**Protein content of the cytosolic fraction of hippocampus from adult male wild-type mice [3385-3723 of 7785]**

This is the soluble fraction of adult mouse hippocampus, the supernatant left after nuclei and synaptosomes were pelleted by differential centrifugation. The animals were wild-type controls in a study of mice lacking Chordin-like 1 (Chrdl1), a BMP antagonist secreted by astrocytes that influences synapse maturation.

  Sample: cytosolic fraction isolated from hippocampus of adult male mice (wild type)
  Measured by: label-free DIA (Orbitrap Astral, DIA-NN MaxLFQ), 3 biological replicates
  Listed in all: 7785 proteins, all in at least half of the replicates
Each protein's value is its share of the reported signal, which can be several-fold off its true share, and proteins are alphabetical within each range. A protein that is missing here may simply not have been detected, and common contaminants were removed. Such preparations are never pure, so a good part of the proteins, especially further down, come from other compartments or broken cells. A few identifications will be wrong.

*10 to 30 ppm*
Abcd3 (ATP-binding cassette sub-family D member 3) [P55096]: known location: peroxisome; Abl2 (Tyrosine-protein kinase ABL2) [Q4JIM5]: known location: cytoplasm and cytoskeleton; Acadm (Medium-chain specific acyl-CoA dehydrogenase, mitochondrial) [P45952]: known location: mitochondrion; Acap3; Acat3; Acot8 (Acyl-coenzyme A thioesterase 8) [P58137]: known location: peroxisome; Acp6 (Lysophosphatidic acid phosphatase type 6) [Q8BP40]: known location: mitochondrion; Acsl3 (Fatty acid CoA ligase Acsl3) [Q9CZW4]: known location: mitochondrion and peroxisome; Adcy9 (Adenylate cyclase type 9) [P51830]: known location: cell membrane; Adgrl3 (Adhesion G protein-coupled receptor L3) [Q80TS3]: known location: cell membrane and postsynaptic cell membrane; Agfg2 (Arf-GAP domain and FG repeat-containing protein 2) [Q80WC7]; Ak2 (Adenylate kinase 2, mitochondrial) [Q9WTP6]: known location: mitochondrion; Akap13 (A-kinase anchor protein 13) [E9Q394]: known location: cytoplasm and cytosol; Amdhd2 (N-acetylglucosamine-6-phosphate deacetylase) [Q8JZV7]; Anapc5 (Anaphase-promoting complex subunit 5) [Q8BTZ4]: known location: nucleus and cytoplasm; Anpep (Aminopeptidase N) [P97449]: known location: cell membrane; Ap5z1 (AP-5 complex subunit zeta-1) [Q3U829]: known location: cytoplasm and nucleus; Arhgap12 (Rho GTPase-activating protein 12) [Q8C0D4]; Arhgef17 (Rho guanine nucleotide exchange factor 17) [Q80U35]; Arl15 (ADP-ribosylation factor-like protein 15) [Q8BGR6]; Arl6 (ADP-ribosylation factor-like protein 6) [O88848]: known location: cell projection and cilium membrane; Arl6ip1 (ADP-ribosylation factor-like protein 6-interacting protein 1) [Q9JKW0]: known location: endomembrane system and endoplasmic reticulum; Armcx2 (Armadillo repeat-containing X-linked protein 2) [Q6A058]: known location: mitochondrion; Arpc1b (Actin-related protein 2/3 complex subunit 1B) [Q9WV32]: known location: cytoplasm and cytoskeleton; Arrb2 (Beta-arrestin-2) [Q91YI4]: known location: cytoplasm and nucleus; Astn1 (Astrotactin-1) [Q61137]: known location: cell membrane and perikaryon; Bag1 (BAG family molecular chaperone regulator 1) [Q60739]: known location: nucleus and cytoplasm; Bin2 (Bridging integrator 2) [D3Z6Q9]: known location: cytoplasm and cell projection; Bmerb1 (bMERB domain-containing protein 1) [Q8R1Y2]; C2cd4c (C2 calcium-dependent domain-containing protein 4C) [Q5HZI2].
Cacng7 (Voltage-dependent calcium channel gamma-7 subunit) [P62956]: known location: cell membrane; Casp1 (Caspase-1) [P29452]: known location: cytoplasm and cell membrane; Ccdc25 (Coiled-coil domain-containing protein 25) [Q78PG9]: known location: cell membrane and endomembrane system; Ccm2 (Cerebral cavernous malformations protein 2 homolog) [Q8K2Y9]: known location: cytoplasm; Cdh2 (Cadherin-2) [P15116]: known location: cell membrane and sarcolemma; Cdk11b (Cyclin-dependent kinase 11B) [P24788]; Cers1 (Ceramide synthase 1) [P27545]: known location: endoplasmic reticulum; Cers6 (Ceramide synthase 6) [Q8C172]: known location: endoplasmic reticulum; Cfap20 (Cilia- and flagella-associated protein 20) [Q8BTU1]: known location: nucleus and cytoplasm; Chid1 (Chitinase domain-containing protein 1) [Q922Q9]: known location: secreted and lysosome; Chmp1b2 (Charged multivesicular body protein 1B2) [Q9CQD4]: known location: cytoplasm and cytosol; Chmp6 (Charged multivesicular body protein 6) [P0C0A3]: known location: endomembrane system and endosome membrane; Chp1 (Calcineurin B homologous protein 1) [P61022]: known location: nucleus and cytoplasm; Ckm (Creatine kinase M-type) [P07310]: known location: cytoplasm; Clcn3 (H(+)/Cl(-) exchange transporter 3) [P51791]: known location: cytoplasmic vesicle and secretory vesicle membrane; Clcn6 (H(+)/Cl(-) exchange transporter 6) [O35454]: known location: late endosome membrane; Clip4 (CAP-Gly domain-containing linker protein 4) [Q8CI96]; Cnot9 (CCR4-NOT transcription complex subunit 9) [Q9JKY0]: known location: nucleus and cytoplasm; Cnpy3 (Protein canopy homolog 3) [Q9DAU1]: known location: endoplasmic reticulum; Cntn3 (Contactin-3) [Q07409]: known location: cell membrane; Cog3 (Conserved oligomeric Golgi complex subunit 3) [Q8CI04]: known location: Golgi; Cog7 (Conserved oligomeric Golgi complex subunit 7) [Q3UM29]: known location: Golgi; Commd3 (COMM domain-containing protein 3) [Q63829]: known location: cytoplasm and nucleus; Cpm (Carboxypeptidase M) [Q80V42]: known location: cell membrane; Crat (Carnitine O-acetyltransferase) [P47934]: known location: endoplasmic reticulum and peroxisome; Creld1 (Protein disulfide isomerase Creld1) [Q91XD7]: known location: membrane; Crot (Peroxisomal carnitine O-octanoyltransferase) [Q9DC50]: known location: peroxisome; Crppa (D-ribitol-5-phosphate cytidylyltransferase) [Q5RJG7]: known location: cytoplasm and cytosol; Crtac1 (Cartilage acidic protein 1) [Q8R555]: known location: secreted and extracellular space; Crtc3 (CREB-regulated transcription coactivator 3) [Q91X84]: known location: nucleus and cytoplasm.
Csk (Tyrosine-protein kinase CSK) [P41241]: known location: cytoplasm and cell membrane; Csnk1g1 (Casein kinase I isoform gamma-1) [Q8BTH8]: known location: cytoplasm; Ctnnd1 (Catenin delta-1) [P30999]: known location: cell junction and adherens junction; Dab1 (Disabled homolog 1) [P97318]: known location: cytoplasm; Dbt (Lipoamide acyltransferase component of branched-chain alpha-keto acid dehydrogenase complex, mitochondrial) [P53395]: known location: mitochondrion; Dcxr (L-xylulose reductase) [Q91X52]: known location: membrane and apical cell membrane; Ddhd1 (Phospholipase DDHD1) [Q80YA3]: known location: cytoplasm; Ddx20 (Probable ATP-dependent RNA helicase DDX20) [Q9JJY4]: known location: cytoplasm and nucleus; Dennd10 (DENN domain-containing protein 10) [Q9D8N2]: known location: late endosome; Dennd1a (DENN domain-containing protein 1A) [Q8K382]: known location: cytoplasmic vesicle and clathrin-coated vesicle membrane; Derl1 (Derlin-1) [Q99J56]: known location: endoplasmic reticulum; Dguok (Deoxyguanosine kinase, mitochondrial) [Q9QX60]: known location: mitochondrion and cytoplasm; Dhcr7 (7-dehydrocholesterol reductase) [O88455]: known location: endoplasmic reticulum; Dhps (Deoxyhypusine synthase) [Q3TXU5]; Dhrs4 (Dehydrogenase/reductase SDR family member 4) [Q99LB2]: known location: peroxisome; Dhx57 (Putative ATP-dependent RNA helicase DHX57) [Q6P5D3]; Dicer1 (Endoribonuclease Dicer) [Q8R418]: known location: cytoplasm; Dnajb5 (DnaJ homolog subfamily B member 5) [O89114]; Doc2b (Double C2-like domain-containing protein beta) [P70169]: known location: cytoplasm and cytoplasmic granule; Dock7 (Dedicator of cytokinesis protein 7) [Q8R1A4]: known location: cell projection and axon; Dop1a (Protein DOP1A) [Q8BL99]: known location: Golgi; Dr1 (Protein Dr1) [Q91WV0]: known location: nucleus; Ech1 (Delta(3,5)-Delta(2,4)-dienoyl-CoA isomerase, mitochondrial) [O35459]: known location: mitochondrion and peroxisome; Eef1akmt2 (EEF1A lysine methyltransferase 2) [Q9D853]: known location: cytoplasm and nucleus; Ehd4 (EH domain-containing protein 4) [Q9EQP2]: known location: early endosome membrane and recycling endosome membrane; Eif1 (Eukaryotic translation initiation factor 1) [P48024]: known location: cytoplasm; Eif5a2 (Eukaryotic translation initiation factor 5A-2) [Q8BGY2]: known location: cytoplasm and nucleus; Elmod1 (ELMO domain-containing protein 1) [Q3V1U8]; Elp5 (Elongator complex protein 5) [Q99L85]: known location: nucleus and cytoplasm; Emc2 (ER membrane protein complex subunit 2) [Q9CRD2]: known location: endoplasmic reticulum.
Emc8 (ER membrane protein complex subunit 8) [O70378]: known location: endoplasmic reticulum; ENO1; Enpp2 (Autotaxin) [Q9R1E6]: known location: secreted; Ensa (Alpha-endosulfine) [P60840]: known location: cytoplasm; Erich5 (Glutamate-rich protein 5) [Q8K0S2]; Ethe1 (Persulfide dioxygenase ETHE1, mitochondrial) [Q9DCM0]: known location: cytoplasm and nucleus; Evl (Ena/VASP-like protein) [P70429]: known location: cytoplasm and cytoskeleton; Exog (Nuclease EXOG, mitochondrial) [Q8C163]: known location: mitochondrion; Eya3 (Protein phosphatase EYA3) [P97480]: known location: cytoplasm and nucleus; Fam177a1 (Protein FAM177A1) [Q8BR63]; Fam241b (Protein FAM241B) [Q9D882]: known location: membrane; Fam91a1 (Protein FAM91A1) [Q3UVG3]: known location: Golgi and cytoplasmic vesicle; Fbxo6 (F-box only protein 6) [Q9QZN4]: known location: cytoplasm; Fga (Fibrinogen alpha chain) [E9PV24]: known location: secreted; Fgb (Fibrinogen beta chain) [Q8K0E8]: known location: secreted; Fkbp1b (Peptidyl-prolyl cis-trans isomerase FKBP1B) [Q9Z2I2]: known location: cytoplasm and sarcoplasmic reticulum; Fmnl2 (Formin-like protein 2) [A2APV2]; Fryl; Gabrb2 (Gamma-aminobutyric acid receptor subunit beta-2) [P63137]: known location: postsynaptic cell membrane and cell membrane; Gas2l1 (GAS2-like protein 1) [Q8JZP9]: known location: cytoplasm and cytoskeleton; Gk (Glycerol kinase) [Q64516]: known location: mitochondrion and nucleus; Gm45837 (Phosphodiesterase); Gnal (Guanine nucleotide-binding protein G(olf) subunit alpha) [Q8CGK7]: known location: cell membrane; Gng5 (Guanine nucleotide-binding protein G(I)/G(S)/G(O) subunit gamma-5) [Q80SZ7]: known location: cell membrane; Golgb1; Gosr2 (Golgi SNAP receptor complex member 2) [O35166]: known location: Golgi and endoplasmic reticulum; Gpaa1 (GPI-anchor transamidase component GPAA1) [Q9WTK3]: known location: endoplasmic reticulum; Gprc5b (G-protein coupled receptor family C group 5 member B) [Q923Z0]: known location: cell membrane and cytoplasmic vesicle membrane; Gps2 (G protein pathway suppressor 2) [Q921N8]: known location: nucleus and mitochondrion; Gria4 (Glutamate receptor 4) [Q9Z2W8]: known location: cell membrane and postsynaptic cell membrane.
Grin2b (Glutamate receptor ionotropic, NMDA 2B) [Q01097]: known location: cell membrane and postsynaptic cell membrane; Grm2 (Metabotropic glutamate receptor 2) [Q14BI2]: known location: cell membrane and synapse; Grsf1 (G-rich sequence factor 1) [Q8C5Q4]: known location: mitochondrion; Gsdme (Gasdermin-E) [Q9Z2D3]: known location: cell membrane and cytoplasm; Gtf2b (Transcription initiation factor IIB) [P62915]: known location: nucleus and chromosome; Gtf3c3; Hap1 (Huntingtin-associated protein 1) [O35668]: known location: cytoplasm and presynapse; Hat1 (Histone acetyltransferase type B catalytic subunit) [Q8BY71]: known location: nucleus and mitochondrion; Hcn1 (Potassium/sodium hyperpolarization-activated cyclic nucleotide-gated channel 1) [O88704]: known location: cell membrane; Hs1bp3 (HCLS1-binding protein 3) [Q3TC93]; Ilk (Scaffold protein ILK) [O55222]: known location: cell junction and focal adhesion; Ilvbl (2-hydroxyacyl-CoA lyase 2) [Q8BU33]: known location: endoplasmic reticulum; Inpp5b (Type II inositol 1,4,5-trisphosphate 5-phosphatase) [Q8K337]: known location: cytoplasm and cytosol; Ipo13 (Importin-13) [Q8K0C1]: known location: cytoplasm and nucleus; Irf2bpl (Probable E3 ubiquitin-protein ligase IRF2BPL) [Q8K3X4]: known location: nucleus; Itgam (Integrin alpha-M) [P05555]: known location: cell membrane and membrane raft; Itsn2 (Intersectin-2) [Q9Z0R6]: known location: cytoplasm; Jakmip1 (Janus kinase and microtubule-interacting protein 1) [Q8BVL9]: known location: cytoplasm and cytoskeleton; Jmy (Junction-mediating and -regulatory protein) [Q9QXM1]: known location: nucleus and cytoplasmic vesicle; Kcnj10 (ATP-sensitive inward rectifier potassium channel 10) [Q9JM63]: known location: membrane and basolateral cell membrane; Kcnj3 (G protein-activated inward rectifier potassium channel 1) [P63250]: known location: membrane; Kcnq2 (Potassium voltage-gated channel subfamily KQT member 2) [Q9Z351]: known location: cell membrane; Keap1 (Kelch-like ECH-associated protein 1) [Q9Z2X8]: known location: cytoplasm and nucleus; Kif1b (Kinesin-like protein KIF1B) [Q60575]: known location: cytoplasm and cytoskeleton; Klc4 (Kinesin light chain 4) [Q9DBS5]: known location: cytoplasm and cytoskeleton; Klhl26 (Kelch-like protein 26) [Q8BGY4]; Klhl42 (Kelch-like protein 42) [Q8BFQ9]: known location: cytoplasm and cytoskeleton; Ksr2 (Kinase suppressor of Ras 2) [Q3UVC0]: known location: cytoplasm and membrane; Lamtor1 (Ragulator complex protein LAMTOR1) [Q9CQ22]: known location: lysosome and late endosome membrane; Ldah (Lipid droplet-associated hydrolase) [Q8BVA5]: known location: lipid droplet and endoplasmic reticulum.
Lima1 (LIM domain and actin-binding protein 1) [Q9ERG0]: known location: cytoplasm and cell junction; Lmbrd2 (G-protein coupled receptor-associated protein LMBRD2) [Q8C561]: known location: cell membrane; Lpgat1 (Acyl-CoA:lysophosphatidylglycerol acyltransferase 1) [Q91YX5]: known location: endoplasmic reticulum; Lrrc10b; Lrrc7 (Leucine-rich repeat-containing protein 7) [Q80TE7]: known location: cytoplasm and postsynaptic density; Lrrfip1 (Leucine-rich repeat flightless-interacting protein 1) [Q3UZ39]: known location: nucleus and cytoplasm; Lrrn1 (Leucine-rich repeat neuronal protein 1) [Q61809]: known location: membrane; Lyplal1 (Lysophospholipase-like protein 1) [Q3UFF7]: known location: cytoplasm and cytosol; Lyst (Lysosomal-trafficking regulator) [P97412]: known location: cytoplasm; Maged2; Map4k2 (Mitogen-activated protein kinase kinase kinase kinase 2) [Q61161]: known location: cytoplasm and basolateral cell membrane; Map4k3 (Mitogen-activated protein kinase kinase kinase kinase 3) [Q99JP0]; Mapk14 (Mitogen-activated protein kinase 14) [P47811]: known location: cytoplasm and nucleus; Marcksl1 (MARCKS-related protein) [P28667]: known location: cytoplasm and cytoskeleton; Mark4 (MAP/microtubule affinity-regulating kinase 4) [Q8CIP4]: known location: cytoplasm and cytoskeleton; Mctp1 (Multiple C2 and transmembrane domain-containing protein 1) [E9PV86]: known location: cytoplasmic vesicle and secretory vesicle; Mdm4 (Protein Mdm4) [O35618]: known location: nucleus; Meak7 (MTOR-associated protein MEAK7) [Q8K0P3]: known location: membrane and cytoplasm; Mecp2 (Methyl-CpG-binding protein 2) [Q9Z2D6]: known location: nucleus; Mettl3 (N(6)-adenosine-methyltransferase catalytic subunit METTL3) [Q8C3P7]: known location: nucleus and cytoplasm; Mfsd6 (Major facilitator superfamily domain-containing protein 6) [Q8CBH5]: known location: membrane; Mib1 (E3 ubiquitin-protein ligase MIB1) [Q80SY4]: known location: cytoplasm and cytoskeleton; Mindy1 (Ubiquitin carboxyl-terminal hydrolase MINDY-1) [Q76LS9]; Mmd2 (Monocyte to macrophage differentiation factor 2) [Q8R189]: known location: Golgi; Mob2 (MOB kinase activator 2) [Q8VI63]: known location: nucleus and cytoplasm; Mocs2; Mogs (Mannosyl-oligosaccharide glucosidase) [Q80UM7]: known location: endoplasmic reticulum; Mrps7 (Small ribosomal subunit protein uS7m) [Q80X85]: known location: mitochondrion; Mtch1 (Mitochondrial carrier homolog 1) [Q791T5]: known location: mitochondrion; Mtrex (Exosome RNA helicase MTR4) [Q9CZU3]: known location: nucleus and nucleoplasm.
Mtss2 (Protein MTSS 2) [Q6P9S0]: known location: cytoplasm and cell projection; Mtx1 (Metaxin-1) [P47802]: known location: mitochondrion; N6amt1; Ncbp2 (Nuclear cap-binding protein subunit 2) [Q9CQ49]: known location: nucleus and cytoplasm; Nectin1 (Nectin-1) [Q9JKF6]: known location: cell membrane and cell junction; Nek9 (Serine/threonine-protein kinase Nek9) [Q8K1R7]: known location: cytoplasm and nucleus; Nelfcd (Negative elongation factor D) [Q922L6]: known location: nucleus; Nell2 (Protein kinase C-binding protein NELL2) [Q61220]: known location: secreted; Nfix (Nuclear factor 1 X-type) [P70257]: known location: nucleus; Nfs1 (Cysteine desulfurase) [Q9Z1J3]: known location: mitochondrion; Ngb (Neuroglobin) [Q9ER97]: known location: cytoplasm and cytosol; Nhsl2 (NHS-like protein 2) [B1AXH1]; Nipsnap3b (Protein NipSnap homolog 3B) [Q9CQE1]: known location: cytoplasm and cytosol; Nkiras1 (NF-kappa-B inhibitor-interacting Ras-like protein 1) [Q8CEC5]: known location: cytoplasm; Nras (GTPase NRas) [P08556]: known location: cell membrane and Golgi; Nrf1 (Nuclear respiratory factor 1) [Q9WU00]: known location: nucleus; Nrp1 (Neuropilin-1) [P97333]: known location: mitochondrion and cell membrane; Nub1 (NEDD8 ultimate buster 1) [P54729]: known location: nucleus; Nudt16 (U8 snoRNA-decapping enzyme) [Q6P3D0]: known location: nucleus and nucleolus; Numb (Protein numb homolog) [Q9QZS3]: known location: cell membrane and endosome membrane; Oard1 (ADP-ribose glycohydrolase OARD1) [Q8R5F3]: known location: nucleus and nucleoplasm; Osbpl3 (Oxysterol-binding protein-related protein 3) [Q9DBS9]: known location: endoplasmic reticulum and cytoplasm; Pank2 (Pantothenate kinase 2, mitochondrial) [Q7M753]: known location: cytoplasm and cytosol; Pcmtd1 (Protein-L-isoaspartate O-methyltransferase domain-containing protein 1) [P59913]: known location: cytoplasm and membrane; Pcsk2 (Neuroendocrine convertase 2) [P21661]: known location: cytoplasmic vesicle and secretory vesicle; Pde5a (cGMP-specific 3',5'-cyclic phosphodiesterase) [Q8CG03]; Pdlim4 (PDZ and LIM domain protein 4) [P70271]: known location: cytoplasm and cytoskeleton; Peak1 (Inactive tyrosine-protein kinase PEAK1) [Q69Z38]: known location: cytoplasm and cytoskeleton; Pfdn4; Pgk2 (Phosphoglycerate kinase 2) [P09041]: known location: cytoplasm.
Phldb1 (Pleckstrin homology-like domain family B member 1) [Q6PDH0]; Pi4kb (Phosphatidylinositol 4-kinase beta) [Q8BKC8]: known location: endomembrane system and mitochondrion; Pigk (GPI-anchor transamidase) [Q9CXY9]: known location: endoplasmic reticulum; Pigt (GPI-anchor transamidase component PIGT) [Q8BXQ2]: known location: endoplasmic reticulum; Pik3c3 (Phosphatidylinositol 3-kinase catalytic subunit type 3) [Q6PF93]: known location: midbody and late endosome; Pik3cd (Phosphatidylinositol 4,5-bisphosphate 3-kinase catalytic subunit delta isoform) [O35904]: known location: cytoplasm; Pls1 (Plastin-1) [Q3V0K9]: known location: cytoplasm and cell projection; Ppat (Amidophosphoribosyltransferase) [Q8CIH9]; Ppil4 (Peptidyl-prolyl cis-trans isomerase-like 4) [Q9CXG3]: known location: nucleus; Ppp1r14a (Protein phosphatase 1 regulatory subunit 14A) [Q91VC7]: known location: cytoplasm; Prickle2 (Prickle-like protein 2) [Q80Y24]: known location: nucleus; Prmt3 (Protein arginine N-methyltransferase 3) [Q922H1]: known location: cytoplasm and cytosol; Prmt7 (Protein arginine N-methyltransferase 7) [Q922X9]: known location: cytoplasm and cytosol; Prpf6 (Pre-mRNA-processing factor 6) [Q91YR7]: known location: nucleus and nucleoplasm; Ptar1; Ptpdc1 (Protein tyrosine phosphatase domain-containing protein 1) [Q6NZK8]; Ptprg (Receptor-type tyrosine-protein phosphatase gamma) [Q05909]: known location: membrane; Ptrh2 (Peptidyl-tRNA hydrolase 2, mitochondrial) [Q8R2Y8]: known location: mitochondrion; Rab28 (Ras-related protein Rab-28) [Q99KL7]: known location: cell membrane and cytoplasm; Rapgef1; Raver1 (Ribonucleoprotein PTB-binding 1) [Q9CW46]: known location: nucleus and cytoplasm; Rb1cc1 (RB1-inducible coiled-coil protein 1) [Q9ESK9]: known location: nucleus and cytoplasm; Rbm12 (RNA-binding protein 12) [Q8R4X3]: known location: nucleus; Rbm8a (RNA-binding protein 8A) [Q9CWZ3]: known location: nucleus and cytoplasm; Rcan2 (Calcipressin-2) [Q9JHG2]; Reep1 (Receptor expression-enhancing protein 1) [Q8BGH4]: known location: membrane and mitochondrion; Reln (Reelin) [Q60841]: known location: secreted and extracellular space; Retreg2 (Reticulophagy regulator 2) [Q6NS82]: known location: endoplasmic reticulum; Riox1 (Ribosomal oxygenase 1) [Q9JJF3]: known location: nucleus and nucleolus; Rnf11 (RING finger protein 11) [Q9QYK7]: known location: early endosome and recycling endosome.
Rnf220 (E3 ubiquitin-protein ligase Rnf220) [Q6PDX6]: known location: cytoplasm and nucleus; Rock1 (Rho-associated protein kinase 1) [P70335]: known location: cytoplasm and cytoskeleton; Rpp30 (Ribonuclease P protein subunit p30) [O88796]: known location: nucleus and nucleolus; Rrbp1 (Ribosome-binding protein 1) [Q99PL5]: known location: endoplasmic reticulum; Rtn4rl1 (Reticulon-4 receptor-like 1) [Q8K0S5]: known location: cell membrane and membrane raft; S100a16 (Protein S100-A16) [Q9D708]: known location: nucleus and nucleolus; Sap18b; Sbno1 (Protein strawberry notch homolog 1) [Q689Z5]: known location: nucleus; Scn1b (Sodium channel regulatory subunit beta-1) [P97952]: known location: cell membrane and perikaryon; Sdf2 (Stromal cell-derived factor 2) [Q9DCT5]: known location: secreted; Sdsl (Serine dehydratase-like) [Q8R238]; Sec11c (Signal peptidase complex catalytic subunit SEC11C) [Q9D8V7]: known location: endoplasmic reticulum; Sec61a1 (Protein transport protein Sec61 subunit alpha isoform 1) [P61620]: known location: endoplasmic reticulum; Serinc1 (Serine incorporator 1) [Q9QZI8]: known location: endoplasmic reticulum; Serpinc1 (Antithrombin-III) [P32261]: known location: secreted and extracellular space; Serpine2 (Glia-derived nexin) [Q07235]: known location: secreted and extracellular space; Sf3a3 (Splicing factor 3A subunit 3) [Q9D554]: known location: nucleus; Sf3b4 (Splicing factor 3B subunit 4) [Q8QZY9]: known location: nucleus; Sgsm2 (Small G protein signaling modulator 2) [Q80U12]: known location: cytoplasm and melanosome; Shank3 (SH3 and multiple ankyrin repeat domains protein 3) [Q4ACU6]: known location: cytoplasm and synapse; Shf (SH2 domain-containing adapter protein F) [Q8CG80]; Shoc2 (Leucine-rich repeat protein SHOC-2) [O88520]: known location: cytoplasm and nucleus; Shtn1 (Shootin-1) [Q8K2Q9]: known location: perikaryon and cell projection; Sirt5 (NAD-dependent protein deacylase sirtuin-5, mitochondrial) [Q8K2C6]: known location: mitochondrion and cytoplasm; Slc39a10 (Zinc transporter ZIP10) [Q6P5F6]: known location: cell membrane and apical cell membrane; Slc44a2 (Choline transporter-like protein 2) [Q8BY89]: known location: cell membrane and mitochondrion; Slc7a10 (Asc-type amino acid transporter 1) [P63115]: known location: cell membrane; Slc9a7 (Sodium/hydrogen exchanger 7) [Q8BLV3]: known location: Golgi and recycling endosome membrane; Slmap (Sarcolemmal membrane-associated protein) [Q3URD3]: known location: cell membrane and sarcolemma; Smarca4 (SWI/SNF-related matrix-associated actin-dependent regulator of chromatin subfamily A member 4) [Q3TKT4]: known location: nucleus.
Smarcc2 (SWI/SNF complex subunit SMARCC2) [Q6PDG5]: known location: nucleus; Smu1 (WD40 repeat-containing protein SMU1) [Q3UKJ7]: known location: cytoplasm and nucleus; Snrpa1 (U2 small nuclear ribonucleoprotein A') [P57784]: known location: nucleus; Snrpf (Small nuclear ribonucleoprotein F) [P62307]: known location: cytoplasm and cytosol; Snx10 (Sorting nexin-10) [Q9CWT3]: known location: cytoplasm and endosome membrane; Snx16 (Sorting nexin-16) [Q8C080]: known location: early endosome membrane and late endosome membrane; Sorbs1 (Sorbin and SH3 domain-containing protein 1) [Q62417]: known location: cell junction and adherens junction; Sorcs3 (VPS10 domain-containing receptor SorCS3) [Q8VI51]: known location: cell membrane and synaptic cell membrane; Sox10 (Transcription factor SOX-10) [Q04888]: known location: cytoplasm and nucleus; Spata2 (Spermatogenesis-associated protein 2) [Q8K004]: known location: cytoplasm and nucleus; Specc1l (Cytospin-A) [Q2KN98]: known location: cytoplasm and cytoskeleton; Spryd4 (SPRY domain-containing protein 4) [Q91WK1]; Srsf10 (Serine/arginine-rich splicing factor 10) [Q9R0U0]: known location: nucleus; Stam2 (Signal transducing adapter molecule 2) [O88811]: known location: cytoplasm and early endosome membrane; Stard10 (START domain-containing protein 10) [Q9JMD3]: known location: cell projection and cilium; Stau1 (Double-stranded RNA-binding protein Staufen homolog 1) [Q9Z108]: known location: cytoplasm and rough endoplasmic reticulum; Stim1 (Stromal interaction molecule 1) [P70302]: known location: cell membrane and endoplasmic reticulum; Stn1 (CST complex subunit STN1) [Q8K2X3]: known location: nucleus and chromosome; Strada (STE20-related kinase adapter protein alpha) [Q3UUJ4]: known location: nucleus and cytoplasm; Sumo1 (Small ubiquitin-related modifier 1) [P63166]: known location: nucleus and cytoplasm; Supt4h1a/Supt4h1b (Transcription elongation factor SPT4-A) [P63271]: known location: nucleus; Svop (Synaptic vesicle 2-related protein) [Q8BFT9]: known location: cytoplasmic vesicle and secretory vesicle; Syt17 (Synaptotagmin-17) [Q920M7]: known location: membrane; Tab1 (TGF-beta-activated kinase 1 and MAP3K7-binding protein 1) [Q8CF89]: known location: cytoplasm and cytosol; Taco1 (Translational activator of cytochrome c oxidase 1) [Q8K0Z7]: known location: mitochondrion; Taok2 (Serine/threonine-protein kinase TAO2) [Q6ZQ29]: known location: cytoplasmic vesicle membrane and cytoplasm; Tbc1d23 (TBC1 domain family member 23) [Q8K0F1]: known location: Golgi and cytoplasmic vesicle; Tbl2 (Transducin beta-like protein 2) [Q9R099]; Tbpl1 (TATA box-binding protein-like 1) [P62340]: known location: cytoplasm and nucleus; Tcf25 (Ribosome quality control complex subunit TCF25) [Q8R3L2]: known location: nucleus and cytoplasm.
Tdrp (Testis development-related protein) [Q8C5P7]: known location: nucleus and cytoplasm; Ten1 (CST complex subunit TEN1) [Q9D7K2]: known location: nucleus and chromosome; Tesc (Calcineurin B homologous protein 3) [Q9JKL5]: known location: nucleus and cytoplasm; Thnsl2 (Threonine synthase-like 2) [Q80W22]; Thoc3 (THO complex subunit 3) [Q8VE80]: known location: nucleus; Thtpa (Thiamine-triphosphatase) [Q8JZL3]: known location: cytoplasm; Tle3 (Transducin-like enhancer protein 3) [Q08122]: known location: nucleus; Tmco1 (Calcium load-activated calcium channel) [Q921L3]: known location: endoplasmic reticulum and Golgi; Tmed4 (Transmembrane emp24 domain-containing protein 4) [Q8R1V4]: known location: endoplasmic reticulum; Tmem109 (Voltage-gated monoatomic cation channel TMEM109) [Q3UBX0]: known location: nucleus and endoplasmic reticulum; Tmem68 (DGAT1/2-independent enzyme synthesizing storage lipids) [Q9D850]: known location: endoplasmic reticulum; Tmem9b (Transmembrane protein 9B) [Q9JJR8]: known location: lysosome and early endosome membrane; Tmsb4x (Thymosin beta-4) [P20065]: known location: cytoplasm and cytoskeleton; Tnks (Poly [ADP-ribose] polymerase tankyrase-1) [Q6PFX9]: known location: cytoplasm and Golgi; Tomm22 (Mitochondrial import receptor subunit TOM22 homolog) [Q9CPQ3]: known location: mitochondrion; Tpd52l1 (Tumor protein D53) [O54818]; Trmt112 (Multifunctional methyltransferase subunit TRM112-like protein) [Q9DCG9]: known location: nucleus and nucleoplasm; Tsc22d1 (TSC22 domain family protein 1) [P62500]: known location: cytoplasm and nucleus; Tspyl4 (Testis-specific Y-encoded-like protein 4) [Q8VD63]; Ttc3 (E3 ubiquitin-protein ligase TTC3) [O88196]: known location: nucleus and cytoplasm; Txndc12 (Thioredoxin domain-containing protein 12) [Q9CQU0]: known location: endoplasmic reticulum; Ube2b (Ubiquitin-conjugating enzyme E2 B) [P63147]: known location: cell membrane and nucleus; Ubr1 (E3 ubiquitin-protein ligase UBR1) [O70481]: known location: cytoplasm and cytosol; Unc5a (Netrin receptor UNC5A) [Q8K1S4]: known location: cell membrane and membrane raft; Usp22 (Ubiquitin carboxyl-terminal hydrolase 22) [Q5DU02]: known location: nucleus and cytoplasm; Usp34 (Ubiquitin carboxyl-terminal hydrolase 34) [Q6ZQ93]; Usp8 (Ubiquitin carboxyl-terminal hydrolase 8) [Q80U87]: known location: cytoplasm and nucleus; Wdr5 (WD repeat-containing protein 5) [P61965]: known location: nucleus; Wipf2 (WAS/WASL-interacting protein family member 2) [Q6PEV3]: known location: cytoplasm and cytoskeleton; Wwc2 (Protein WWC2) [Q6NXJ0]: known location: cytoplasm and cytosol.
Xrcc1 (DNA repair protein XRCC1) [Q60596]: known location: nucleus and chromosome; Xrn1 (5'-3' exoribonuclease 1) [P97789]: known location: cytoplasm; Yjefn3 (YjeF N-terminal domain-containing protein 3) [F6W8I0]; Zmpste24 (CAAX prenyl protease 1 homolog) [Q80W54]: known location: endoplasmic reticulum and nucleus; Zmym2 (Zinc finger MYM-type protein 2) [Q9CU65]: known location: nucleus; Znf326 (DBIRD complex subunit ZNF326) [O88291]: known location: nucleus; Znrd2 (Protein ZNRD2) [P56873]: known location: cytoplasm; Zpr1 (Zinc finger protein ZPR1) [Q62384]: known location: nucleus and cytoplasm; Zswim8 (Zinc finger SWIM domain-containing protein 8) [Q3UHH1]: known location: cytoplasm and cytosol.